Trypanosoma brucei protein phosphatase 1, regulatory subunit, putative (Tb927.5.590)

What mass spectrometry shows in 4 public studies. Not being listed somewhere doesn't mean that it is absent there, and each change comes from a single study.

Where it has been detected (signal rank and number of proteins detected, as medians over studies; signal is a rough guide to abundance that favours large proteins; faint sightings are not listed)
  bloodstream form: no. 1200 of 3900 (1 study)
  cultured cells: no. 1600 of 3700 (3 studies, 1100 to 1800)

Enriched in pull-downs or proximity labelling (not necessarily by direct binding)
  streptavidin pull-downs from Trypanosoma brucei bloodstream forms; CARP3-BirA* proximity labelling vs control: quantified only in CARP3-BirA* (n=3)